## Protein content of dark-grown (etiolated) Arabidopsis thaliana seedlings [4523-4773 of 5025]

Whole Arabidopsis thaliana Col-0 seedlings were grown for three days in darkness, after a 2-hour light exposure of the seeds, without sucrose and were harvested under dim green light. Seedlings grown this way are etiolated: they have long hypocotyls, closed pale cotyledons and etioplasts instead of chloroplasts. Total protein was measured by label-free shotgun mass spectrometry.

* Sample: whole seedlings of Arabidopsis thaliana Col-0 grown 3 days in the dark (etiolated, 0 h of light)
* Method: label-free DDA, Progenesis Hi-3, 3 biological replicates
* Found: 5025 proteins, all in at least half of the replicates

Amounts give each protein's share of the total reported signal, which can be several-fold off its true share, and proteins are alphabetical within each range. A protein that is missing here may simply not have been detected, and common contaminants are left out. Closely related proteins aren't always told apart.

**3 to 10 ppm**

| gene | accession | protein |
| --- | --- | --- |
| ALN | Q94AP0 | Allantoinase |
| At1g02475 | AT1G02475 | Polyketide cyclase/dehydrase and lipid transport superfamily protein |
| At1g04680 | Q940Q1 | Probable pectate lyase 1 |
| At1g29840 | AT1G29840 | Alpha/beta-Hydrolases superfamily protein |
| At1g43900 | Q8VZN9 | Probable protein phosphatase 2C 11 |
| At1g56660 | AT1G56660 | Uncharacterized protein |
| AT1G60850.1 | AT1G60850.1 |  |
| At1g71750 | AT1G71750 | Hypoxanthine phosphoribosyltransferase |
| At2g34810 | O64745 | Berberine bridge enzyme-like 16 |
| At2g38000 | AT2G38000 | Chaperone protein dnaJ-like protein |
| At3g21300 | AT3G21300 | Uncharacterized protein At3g21300 |
| At3g50270 | AT3G50270 | HXXXD-type acyl-transferase family protein |
| At4g09750 | AT4G09750 | NAD(P)-binding Rossmann-fold superfamily protein |
| AT4G17140.1 | AT4G17140.1 |  |
| At4g22285 | AT4G22285 | Ubiquitin C-terminal hydrolases superfamily protein |
| At4g26620 | AT4G26620 | Sucrase-like protein |
| At4g33110 | AT4G33110 | S-adenosyl-L-methionine-dependent methyltransferases superfamily protein |
| At5g04520 | AT5G04520 | 3-oxoacyl-[acyl-carrier-protein] synthase-like protein |
| AT5G05520.1 | AT5G05520.1 |  |
| At5g06660 | AT5G06660 | Calcium load-activated calcium channel |
| At5g07870 | AT5G07870 | HXXXD-type acyl-transferase family protein |
| At5g22020 | AT5G22020 | At5g22020 |
| At5g28220 | AT5G28220 | ER membrane protein complex subunit 2 |
| AT5G53440.1 | AT5G53440.1 |  |
| ATHX | Q8LD49 | Thioredoxin X, chloroplastic |
| BAG4 | Q8RX71 | BAG family molecular chaperone regulator 4 |
| CCD4 | O49675 | Probable carotenoid cleavage dioxygenase 4, chloroplastic |
| CRR42 | F4K6X0 | Protein CHLORORESPIRATORY REDUCTION 42, chloroplastic |
| D2HGDH | O23240 | D-2-hydroxyglutarate dehydrogenase, mitochondrial |
| DPE1 | Q9LV91 | 4-alpha-glucanotransferase DPE1, chloroplastic/amyloplastic |
| FACT | Q9FFQ7 | Fatty alcohol:caffeoyl-CoA acyltransferase |
| FCLY | P57681 | Farnesylcysteine lyase |
| FKBP53 | Q93ZG9 | Peptidyl-prolyl cis-trans isomerase FKBP53 |
| GNL1 | Q9FLY5 | ARF guanine-nucleotide exchange factor GNL1 |
| HCAR | Q8GS60 | 7-hydroxymethyl chlorophyll a reductase, chloroplastic |
| HIR4 | Q9FHM7 | Hypersensitive-induced response protein 4 |
| KCS19 | Q9LZ72 | 3-ketoacyl-CoA synthase 19 |
| LOG2 | Q9S752 | Probable E3 ubiquitin-protein ligase LOG2 |
| MLP328 | Q9ZVF3 | MLP-like protein 328 |
| MORF9 | Q9LPZ1 | Multiple organellar RNA editing factor 9, chloroplastic |
| MRL1 | Q0WLC6 | Pentatricopeptide repeat-containing protein MRL1, chloroplastic |
| NANA | Q9LTW4 | Aspartic proteinase NANA, chloroplast |
| NUP155 | F4HXV6 | Nuclear pore complex protein NUP155 |
| OFUT1 | Q8W486 | O-fucosyltransferase 1 |
| PAL3 | P45725 | Phenylalanine ammonia-lyase 3 |
| PHOX4/PHOX1 | F4JTI1 | Protein PHOX4 |
| PRA1F2 | Q9C889 | PRA1 family protein F2 |
| RABA2D | Q9FIF9 | Ras-related protein RABA2d |
| RRP5 | F4J8K6 | rRNA biogenesis protein RRP5 |
| SBE2.1 | O23647 | 1,4-alpha-glucan-branching enzyme 2-1, chloroplastic/amyloplastic |
| STR8 | F4I933 | Rhodanese-like domain-containing protein 8, chloroplastic |
| TBL16 | F4K5L5 | Protein trichome birefringence-like 16 |
| TFIIB2/TFIIB1 | Q9SS44 | Transcription initiation factor IIB-2 |
| TIC55 | Q9SK50 | Protein TIC 55, chloroplastic |
| VHA-c''2/VHA-c''1 | Q9SLA2 | V-type proton ATPase subunit c''2 |
| XTH16 | Q8LG58 | Probable xyloglucan endotransglucosylase/hydrolase protein 16 |
| XTH26 | Q9SVV2 | Probable xyloglucan endotransglucosylase/hydrolase protein 26 |

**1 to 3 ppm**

| gene | accession | protein |
| --- | --- | --- |
| AAE2 | Q9SEY5 | Isovalerate--CoA ligase AAE2 |
| AAF | Q9C8Y4 | Senescence-associated protein AAF, chloroplastic |
| AAO3 | Q7G9P4 | Abscisic-aldehyde oxidase |
| ABCB27 | Q0WML0 | ABC transporter B family member 27 |
| ABCG12 | Q9C8K2 | ABC transporter G family member 12 |
| ABCG32 | O81016 | ABC transporter G family member 32 |
| APS3 | O23324 | ATP-sulfurylase 3, chloroplastic |
| APUM24 | Q9LRZ3 | Pumilio homolog 24 |
| ARS1 | Q9M8S7 | Protein ABA AND ROS SENSITIVE 1 |
| At1g04970 | Q9MAU5 | Putative BPI/LBP family protein At1g04970 |
| At1g07310 | AT1G07310 | Calcium-dependent lipid-binding (CaLB domain) family protein |
| At1g22200 | AT1G22200 | Endoplasmic reticulum vesicle transporter protein |
| AT1G27540.1 | AT1G27540.1 |  |
| At1g28570 | Q9FXJ1 | GDSL esterase/lipase At1g28570 |
| At1g35220 | AT1G35220 | FAM91 carboxy-terminus protein |
| At1g47380 | Q9FX08 | Probable protein phosphatase 2C 12 |
| At1g51540 | AT1G51540 | At1g51540 |
| AT1G51805.1 | AT1G51805.1 |  |
| At1g52320 | AT1G52320 | Kinesin-like protein |
| At1g56680 | AT1G56680 | chitinase |
| At1g64355 | AT1G64355 | 1-acyl-sn-glycerol-3-phosphate acyltransferase |
| At1g65030 | AT1G65030 | At1g65030 |
| At1g65230 | AT1G65230 | Transmembrane protein, putative (DUF2358) |
| AT1G67630.1 | AT1G67630.1 |  |
| At1g69980 | AT1G69980 | At1g69980 |
| At1g74640 | AT1G74640 | Alpha/beta-Hydrolases superfamily protein |
| At1g77480 | AT1G77480 | Aspartic proteinase Asp1 |
| At1g77840 | Q9S825 | Probable eukaryotic translation initiation factor 5-2 |
| At1g77930 | AT1G77930 | J domain-containing protein |
| At2g03810 | AT2G03810 | Uncharacterized protein At2g03810 |
| At2g20020 | Q9SL79 | CRS2-associated factor 1, chloroplastic |
| At2g32450 | Q8S8L9 | Uncharacterized TPR repeat-containing protein At2g32450 |
| At2g37240 | Q9ZUU2 | Thioredoxin-like protein AAED1, chloroplastic |
| At2g39270 | Q84JF7 | Probable adenylate kinase 6, chloroplastic |
| At2g40430 | O22892 | Ribosome biogenesis protein NOP53 |
| AT2G42450.1 | AT2G42450.1 |  |
| At2g44760 | AT2G44760 | Dihydroorotate dehydrogenase (DUF3598) |
| AT2G45730.1 | AT2G45730.1 |  |
| At3g03560 | AT3G03560 | Uncharacterized protein |
| AT3G08670.1 | AT3G08670.1 |  |
| At3g12640 | AT3G12640 | RNA binding (RRM/RBD/RNP motifs) family protein |
| AT3G12915.1 | AT3G12915.1 |  |
| At3g14090 | AT3G14090 | Exocyst subunit Exo70 family protein |
| At3g15610 | AT3G15610 | Serine-threonine kinase receptor-associated protein |
| At3g15810 | Q9LVZ8 | Protein LURP-one-related 12 |
| At3g17930 | AT3G17930 | DAC |
| At3g24190 | AT3G24190 | AT3g24190/MUJ8_17 |
| At3g26990 | AT3G26990 | At3g26990 |
| At3g28220 | AT3G28220 | AT3g28220/T19D11_3 |
| At3g28700 | AT3G28700 | Protein arginine methyltransferase NDUFAF7 |
| AT3G44850.1 | AT3G44850.1 |  |
| At3g47610 | AT3G47610 | (thale cress) hypothetical protein |
| AT3G49990.1 | AT3G49990.1 |  |
| At3g52120 | Q94C11 | SURP and G-patch domain-containing protein 1-like protein |
| At3g52920 | AT3G52920 | Uncharacterized protein At3g52920 |
| AT3G54200.1 | AT3G54200.1 |  |
| AT3G58110.1 | AT3G58110.1 |  |
| At3g58660 | AT3G58660 | (thale cress) hypothetical protein |
| At3g59630 | AT3G59630 | 2-(3-amino-3-carboxypropyl)histidine synthase subunit 2 |
| At3g62010 | AT3G62010 | Metal ion-binding protein |
| At4g04190 | AT4G04190 | Transmembrane protein |
| At4g26220 | Q9C5D7 | Probable caffeoyl-CoA O-methyltransferase At4g26220 |
| At4g29400 | AT4G29400 | Oxidoreductase/transition metal ion-binding protein (DUF3531) |
| At4g33380 | AT4G33380 | Apple domain-containing protein |
| At4g36530 | AT4G36530 | AT4G36530 protein |
| At4g36680 | Q9M065 | Small ribosomal subunit protein mL103 (rPPR7) |
| At4g37090 | AT4G37090 | Uncharacterized protein |
| At5g05200 | Q9ASX5 | Uncharacterized aarF domain-containing protein kinase At5g05200, chloroplastic |
| At5g06220 | AT5G06220 | Uncharacterized protein At5g06220 |
| At5g07940 | AT5G07940 | Dentin sialophosphoprotein-like protein |
| At5g09890 | AT5G09890 | non-specific serine/threonine protein kinase |
| At5g09995 | AT5G09995 | Transmembrane protein |
| At5g10460 | AT5G10460 | At5g10460 |
| At5g10950 | AT5G10950 | Tudor/PWWP/MBT superfamily protein |
| At5g14120 | AT5G14120 | (thale cress) hypothetical protein |
| At5g14170 | Q9FMT4 | SWI/SNF complex component SNF12 homolog |
| At5g14460 | AT5G14460 | tRNA pseudouridine(55) synthase |
| At5g15980 | Q8LPF1 | Small ribosomal subunit protein mS81 (rPPR8) |
| At5g18200 | Q9FK51 | ADP-glucose phosphorylase |
| At5g18500 | Q8LEB6 | Probable receptor-like protein kinase At5g18500 |
| AT5G23760.1 | AT5G23760.1 |  |
| At5g35970 | AT5G35970 | AT5G35970 protein |
| AT5G41140.1 | AT5G41140.1 |  |
| AT5G42660.1 | AT5G42660.1 | AT5g42660/MJB21_3 |
| At5g45160 | Q9FKE9 | Protein ROOT HAIR DEFECTIVE 3 homolog 2 |
| At5g47430 | B9DFV2 | E3 ubiquitin ligase PQT3-like |
| AT5G48430.1 | AT5G48430.1 |  |
| At5g50680 | AT5G50680 | Ubiquitin activating enzyme |
| At5g56900 | Q84WU9 | Zinc finger CCCH domain-containing protein 64 |
| At5g57000 | AT5G57000 | Uncharacterized protein At5g57000 |
| At5g58190 | AT5G58190 | YTH domain-containing family protein |
| At5g61350 | Q9FLJ8 | Probable receptor-like protein kinase At5g61350 |
| AT5G63060.1 | AT5G63060.1 |  |
| BAM2 | O65258 | Beta-amylase 2, chloroplastic |
| BCAT4 | Q9LE06 | Methionine aminotransferase BCAT4 |
| BIG2 | Q9LZX8 | Brefeldin A-inhibited guanine nucleotide-exchange protein 2 |
| BRN1/BRN2 | Q8LFS6 | RNA-binding protein BRN1 |
| CBP60B | Q9FKL6 | Calmodulin-binding protein 60 B |
| CBSDUFCH1 | Q9LK65 | Putative DUF21 domain-containing protein At3g13070, chloroplastic |
| CFIS2 | Q8GXS3 | Pre-mRNA cleavage factor Im 25 kDa subunit 2 |
| CHR11/CHR17 | Q8RWY3 | ISWI chromatin-remodeling complex ATPase CHR11 |
| COR15A | Q42512 | Protein COLD-REGULATED 15A, chloroplastic |
| CPK7 | Q38873 | Calcium-dependent protein kinase 7 |
| CSP1 | O65639 | Cold shock protein 1 |
| CXE4 | Q9FX93 | Probable carboxylesterase 4, mitochondrial |
| DHAPRD | Q9SCX9 | Glycerol-3-phosphate dehydrogenase [NAD(+)] 1, chloroplastic |
| DJ1F | Q9M1G8 | DJ-1 protein homolog F |
| ECT4 | A0A1P8AS03 | YTH domain-containing protein ECT4 |
| EXPA9 | Q9LZ99 | Expansin-A9 |
| EXPB3 | Q9M0I2 | Expansin-B3 |
| FDM1 | Q9S9P3 | Factor of DNA methylation 1 |
| FEN1 | O65251 | Flap endonuclease 1 |
| FLS3 | Q9FFQ5 | Flavonol synthase 3 |
| FTSHI4 | F4KF14 | Probable inactive ATP-dependent zinc metalloprotease FTSHI 4, chloroplastic |
| G6PD3 | Q8L743 | Glucose-6-phosphate 1-dehydrogenase 3, chloroplastic |
| GCS1 | F4HTM3 | Mannosyl-oligosaccharide glucosidase GCS1 |
| GGT1 | Q8VYW6 | Glutathione hydrolase 1 |
| GH3.6 | Q9LSQ4 | Indole-3-acetic acid-amido synthetase GH3.6 |
| GPA1 | P18064 | Guanine nucleotide-binding protein alpha-1 subunit |
| GSTF3 | Q9SLM6 | Glutathione S-transferase F3 |
| GT-2 | Q39117 | Trihelix transcription factor GT-2 |
| GTS1 | Q944S2 | WD repeat-containing protein GTS1 |
| GULLO3 | Q9LYD8 | L-gulonolactone oxidase 3 |
| GUN4 | Q9LX31 | Tetrapyrrole-binding protein, chloroplastic |
| GYRBM | Q94BZ7 | DNA gyrase subunit B, mitochondrial |
| HIPP06 | Q9LZF1 | Heavy metal-associated isoprenylated plant protein 6 |
| ICME | Q94AS5 | Isoprenylcysteine alpha-carbonyl methylesterase ICME |
| INVE | Q9FK88 | Alkaline/neutral invertase E, chloroplastic |
| JAL23 | O80948 | Jacalin-related lectin 23 |
| KAI2 | Q9SZU7 | Probable esterase KAI2 |
| KCS4 | Q9LN49 | 3-ketoacyl-CoA synthase 4 |
| KIN13B | Q940Y8 | Kinesin-like protein KIN-13B |
| KIN7K | F4J8L3 | Kinesin-like protein KIN-7K, chloroplastic |
| KINB1 | Q84VQ1 | SNF1-related protein kinase regulatory subunit beta-1 |
| LHCB4.3 | Q9S7W1 | Chlorophyll a-b binding protein CP29.3, chloroplastic |
| MED30 | Q9FMV4 | Mediator of RNA polymerase II transcription subunit 30 |
| MKP1 | Q9C5S1 | Protein-tyrosine-phosphatase MKP1 |
| MOCS2 | O22827 | Molybdopterin synthase catalytic subunit |
| MTB | Q94AI4 | N6-adenosine-methyltransferase non-catalytic subunit MTB |
| NAA25 | F4KEY9 | N-terminal acetyltransferase B complex auxiliary subunit NAA25 |
| NDA2/NDA1 | O80874 | Internal alternative NAD(P)H-ubiquinone oxidoreductase A2, mitochondrial |
| NOA1 | Q66GP9 | NO-associated protein 1, chloroplastic/mitochondrial |
| NOL | Q8LEU3 | Chlorophyll(ide) b reductase NOL, chloroplastic |
| NPF2.10 | Q944G5 | Protein NRT1/ PTR FAMILY 2.10 |
| NUP35 | O04326 | Nuclear pore complex protein NUP35 |
| ORRM6 | Q9FX45 | Organelle RRM domain-containing protein 6, chloroplastic |
| OSB3 | Q8GWJ4 | Protein OSB3, chloroplastic/mitochondrial |
| PAT13 | Q94C49 | Probable protein S-acyltransferase 13 |
| PATROL1 | Q8RX56 | Protein unc-13 homolog |
| PDE338 | Q9M9H4 | Protein PIGMENT DEFECTIVE 338, chloroplastic |
| PDX2 | Q8LAD0 | Probable pyridoxal 5'-phosphate synthase subunit PDX2 |
| PMR6 | Q93Z04 | Probable pectate lyase 13 |
| PUB13 | Q9SNC6 | U-box domain-containing protein 13 |
| RABA2B | Q9LNW1 | Ras-related protein RABA2b |
| RH20 | Q9C718 | DEAD-box ATP-dependent RNA helicase 20 |
| RIBA2 | Q6NLQ7 | Monofunctional riboflavin biosynthesis protein RIBA 2, chloroplastic |
| RP1 | O49562 | Pyruvate, phosphate dikinase regulatory protein 1, chloroplastic |
| RPI2 | Q9ZU38 | Probable ribose-5-phosphate isomerase 2 |
| rpoC2 | P56764 | DNA-directed RNA polymerase subunit beta'' |
| RPSaB | Q8H173 | Small ribosomal subunit protein uS2y |
| S-ACP-DES1 | Q9LF04 | Stearoyl-[acyl-carrier-protein] 9-desaturase 1, chloroplastic |
| SCD1 | Q8RXA7 | DENN domain and WD repeat-containing protein SCD1 |
| SCPL50 | Q9M9Q6 | Serine carboxypeptidase-like 50 |
| SETH3 | Q9M1T1 | Probable arabinose 5-phosphate isomerase |
| SK2 | Q8GY88 | Shikimate kinase 2, chloroplastic |
| SMC1 | Q6Q1P4 | Structural maintenance of chromosomes protein 1 |
| SMC3 | Q56YN8 | Structural maintenance of chromosomes protein 3 |
| SNL2 | Q9LFQ3 | Paired amphipathic helix protein Sin3-like 2 |
| SPP3B | Q93XN8 | Probable sucrose-phosphatase 3b |
| SPT16 | O82491 | FACT complex subunit SPT16 |
| SRK2E | Q940H6 | Serine/threonine-protein kinase SRK2E |
| SS4 | Q0WVX5 | Probable starch synthase 4, chloroplastic/amyloplastic |
| STKL1/STKL2 | Q8LG05 | Transcription factor STKL1 |
| STY17 | Q8RWL6 | Serine/threonine-protein kinase STY17 |
| SYNO | O48593 | Asparagine--tRNA ligase, chloroplastic/mitochondrial |
| SYP21 | Q39233 | Syntaxin-21 |
| SYP52 | Q94KK7 | Syntaxin-52 |
| TAF9 | Q9SYH2 | Transcription initiation factor TFIID subunit 9 |
| TBL18 | Q8VYS5 | Protein trichome birefringence-like 18 |
| TPLATE | F4J8D3 | Protein TPLATE |
| TRX9 | Q9C9Y6 | Thioredoxin H9 |
| TYRAAT2/TYRAAT1 | Q9LMR3 | Arogenate dehydrogenase 2, chloroplastic |
| UBP7 | Q84WC6 | Ubiquitin carboxyl-terminal hydrolase 7 |
| UGT73B3 | Q8W491 | UDP-glycosyltransferase 73B3 |
| UGT76C1 | Q9FI99 | UDP-glycosyltransferase 76C1 |
| UGT78D2 | Q9LFJ8 | Flavonol 3-O-glucosyltransferase |
| UGT84A1/UGT84A3 | Q5XF20 | UDP-glycosyltransferase 84A1 |
| UPM1 | Q42606 | S-adenosyl-L-methionine-dependent uroporphyrinogen III methyltransferase, chloroplastic |
| VIP6 | B5X0I6 | Protein CTR9 homolog |
| VRN1 | Q8L3W1 | B3 domain-containing transcription factor VRN1 |
| WPP1 | Q9FMH6 | WPP domain-containing protein 1 |
| XI-A | F4I5Q6 | Myosin-7 |
| YBEY | Q8L5Z4 | Endoribonuclease YBEY, chloroplastic |
| ZHD1 | Q9FKP8 | Zinc-finger homeodomain protein 1 |